## Drosophila melanogaster Complex I-15 kDa (CG11455)

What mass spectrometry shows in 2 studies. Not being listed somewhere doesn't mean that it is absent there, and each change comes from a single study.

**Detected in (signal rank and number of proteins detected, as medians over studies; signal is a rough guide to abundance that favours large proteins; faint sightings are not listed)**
- male accessory gland: rank 58 of 1600 (1 study)
- female reproductive tract: rank 89 of 1700 (1 study)
- whole body: rank 820 of 3100 (1 study)